**Rattus norvegicus RGD1565183 Isoform of P17702, Protein LOC100362069**

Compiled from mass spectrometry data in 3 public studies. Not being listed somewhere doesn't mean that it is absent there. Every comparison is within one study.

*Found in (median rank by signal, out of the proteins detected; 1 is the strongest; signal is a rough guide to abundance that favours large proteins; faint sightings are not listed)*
- Sertoli cells: rank 44 of 4400 (1 study)
- spermatocytes: rank 56 of 4300 (1 study)
- spermatids: rank 63 of 4200 (1 study)
- periodontal ligament: rank 280 of 600 (1 study)

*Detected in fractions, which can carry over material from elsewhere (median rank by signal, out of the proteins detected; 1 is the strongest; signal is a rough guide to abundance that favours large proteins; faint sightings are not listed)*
- L6 myoblasts, membranes: rank 140 of 6200 (1 study)

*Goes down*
- membrane-enriched fraction of rat L6 myoblast cell line differentiated into myotubes | 3 days of differentiation vs undifferentiated myoblasts | 1.5x (n=3)
- membrane-enriched fraction of rat L6 myoblast cell line differentiated into myotubes | 7-day myotubes vs undifferentiated myoblasts | 1.6x (n=3)